Title: F11 – Coagulation factor XI, Homo sapiens

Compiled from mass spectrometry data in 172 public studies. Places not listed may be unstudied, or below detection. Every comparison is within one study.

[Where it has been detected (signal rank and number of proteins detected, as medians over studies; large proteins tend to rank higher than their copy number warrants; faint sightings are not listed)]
- drain fluid	rank 330 of 1500 (1 study)
- aortic valve	rank 540 of 3800 (1 study)
- follicular fluid	rank 290 of 980 (1 study)
- outer annulus fibrosus	rank 380 of 1500 (1 study)
- blood plasma	rank 190 of 370 (43 studies, middle half 160 to 220)
- 3D intestinal model	rank 320 of 1100 (1 study)
- synovial fluid	rank 220 of 490 (1 study)
- blood serum	rank 210 of 400 (19 studies, middle half 160 to 240)
- sonicate fluid	rank 540 of 2700 (1 study)
- surgical drain fluid	rank 440 of 1700 (1 study)
- urine	rank 590 of 2100 (4 studies, 250 to 740)
- lymph node perfusate	rank 550 of 1500 (1 study)
- vitreous humor	rank 370 of 640 (1 study)
- pleura	rank 1100 of 5500 (1 study)
- carotid atherosclerotic plaque	rank 1000 of 4400 (1 study)
- aqueous humor	rank 610 of 1500 (2 studies, 500 to 730)
- 3D intestinal model (Homo sapiens with Entamoeba histolytica)	rank 560 of 1200 (1 study)
- bile	rank 790 of 2000 (2 studies, 640 to 930)
- wound fluid	rank 500 of 750 (1 study)
- cerebrospinal fluid	rank 690 of 1200 (6 studies, 550 to 980)
- mural thrombus	rank 890 of 1700 (1 study)
- mitral valve	rank 1300 of 3000 (1 study)
- nasal secretions	rank 880 of 1400 (1 study)
- blood	rank 1400 of 3400 (1 study)
- amniotic fluid	rank 1100 of 1800 (1 study)
- thoracic aorta	rank 2400 of 6800 (1 study)
- synovial membrane	rank 2500 of 7000 (1 study)
- femoral artery	rank 2000 of 3600 (1 study)
- skull	rank 2100 of 3300 (1 study)
- kidney tubulointerstitium	rank 3000 of 6800 (1 study)
- liver spheroids	rank 2800 of 5900 (1 study)
- SW620 cells	rank 3100 of 7200 (1 study)
- 3D bone model	rank 2200 of 3300 (1 study)
- meninges	rank 2100 of 3100 (1 study)
- pancreatic tumor	rank 3600 of 8200 (2 studies, 3300 to 3900)
- skin	rank 2900 of 5200 (1 study)
- liver	rank 3100 of 5600 (5 studies, 2000 to 3900)
- right atrium	rank 3100 of 5200 (2 studies, 2600 to 3500)
- skull bone marrow	rank 2900 of 4300 (1 study)
- metastatic pancreatic ductal adenocarcinoma tumor	rank 3700 of 7000 (1 study)
- hepatocytes	rank 3300 of 5200 (2 studies, 3000 to 3600)
- liver metastasis	rank 4200 of 7000 (1 study)
- left atrium	rank 3600 of 5300 (1 study)
- lung	rank 5000 of 9800 (2 studies, 4000 to 5900)
- K562 cells	rank 4200 of 6100 (1 study)
- breast	rank 4800 of 7300 (1 study)
- head and neck squamous cell carcinoma tumor	rank 5500 of 9200 (1 study)
- ovarian tumor	rank 5800 of 8900 (1 study)

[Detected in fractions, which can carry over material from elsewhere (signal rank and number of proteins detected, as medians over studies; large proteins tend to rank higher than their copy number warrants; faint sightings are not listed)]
- blood plasma, bead-enriched proteins	rank 58 of 240 (1 study)
- blood serum, depleted of abundant proteins	rank 100 of 570 (9 studies, middle half 82 to 150)
- pericardial fluid, depleted of abundant proteins	rank 87 of 380 (1 study)
- blood plasma, depleted of abundant proteins	rank 120 of 660 (21 studies, middle half 85 to 140)
- blood plasma, depleted of abundant proteins (Homo sapiens with Salmonella enterica)	rank 91 of 350 (1 study)
- synovial fluid, depleted of abundant proteins	rank 92 of 350 (1 study)
- aorta, heparin cation exchange peak	rank 220 of 1900 (1 study)
- ascites, depleted of abundant proteins	rank 120 of 420 (1 study)
- HUVEC, culture medium	rank 320 of 3100 (1 study)
- blood, depleted of abundant proteins	rank 260 of 1100 (1 study)
- urine, extracellular vesicles	rank 490 of 2300 (2 studies, 410 to 570)
- ARPE-19 cells, extracellular vesicles	rank 460 of 1700 (1 study)
- 3D bone model, culture medium	rank 630 of 2300 (1 study)

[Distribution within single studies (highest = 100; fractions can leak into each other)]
- fractions of blood plasma: depleted of abundant proteins 100, whole 24, extracellular vesicles 21

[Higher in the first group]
- 3 months postpartum vs third trimester of pregnancy — serum from mothers in a mother-infant cohort — 2.1× (n=22)
- subarachnoid hemorrhage vs control — cerebrospinal fluid from human patients — 2× (n=4)
- embryoid body differentiation vs undifferentiated stem cells — embryoid bodies differentiated from human HS980 embryonic stem cells vs human HS980 embryonic stem cells — 1.9× (n=3)
- non-peripartum cardiomyopathy vs healthy donors — left ventricular myocardium of adult women — 1.5× (n=4)
- pro-fibrotic conditions (no bFGF, higher seeding density) vs control (bFGF) — decellularized extracellular matrix deposited by iPSC-derived cardiac fibroblasts — 3× (n=3)
- 2 days after wounding vs 1 day after wounding — full-thickness skin biopsies from leg wounds of healthy older adults — 1.5× (n=14)
- 7 days after wounding vs 1 day after wounding — full-thickness skin biopsies from leg wounds of healthy older adults — 1.4× (n=14)
- recipients 4 weeks after transplantation vs donors before transplantation — urine of people in living kidney transplantation — 2.5× (n=23)
- reconditioning with whole blood vs decellularized — tissue-engineered human veins — 3.8× (n=15)

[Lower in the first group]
- adrenocortical tumour vs normal adrenal tissue — adrenal gland tissue from children — 3.3× (n=32)
- severe calcific aortic stenosis vs non-stenotic controls — aortic valve tissue from human patients — 2.8× (n=9)
- MIS-C fully recovered vs MIS-C acute stage — blood plasma of children — 2.1× (n=8)
- 7 days storage vs immediate processing, citrate tube — large extracellular vesicles isolated from blood plasma of healthy adults — 6× (n=3)
- serum vs plasma — blood serum from human donors vs blood plasma from human donors — 1.5× (n=72)
- triple-negative breast tumor vs matched adjacent non-tumor tissue — surgically resected breast tissue from patients with triple-negative breast cancer — 1.5× (n=9)
- PRMT6 knockout vs none, both in JMJD5 knockout cells — human HepG2 cells — 1.7× (n=3)
- Inflachromene (5 days) vs untreated — proliferative early-passage human IMR90 lung fibroblasts — 7.3× (n=3)
- palbociclib (7 days) vs DMSO — serum-free culture medium of human MDA-MB-231 breast cancer cells — 1.8× (n=3)

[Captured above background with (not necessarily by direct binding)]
- nanoparticle set A enrichment vs no nanoparticles — human cerebrospinal fluid peptides in the flow-through of mixed-mode anion exchange glycopeptide enrichment — 7.7× (n=2)

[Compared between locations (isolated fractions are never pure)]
- heparin cation exchange peak vs protein extract — guanidine-HCl extracts of thoracic aortic aneurysm tissue from patients — 31× higher (n=4)
- hepatic stellate cells vs hepatocytes — Homo sapiens — quantified only in Hepatocytes (n=3)
- liver sinusoidal endothelial cells vs hepatocytes — Homo sapiens — quantified only in Hepatocytes (n=3)
- subacromial bursa vs supraspinatus tendon — Homo sapiens — 3.1× lower (n=7)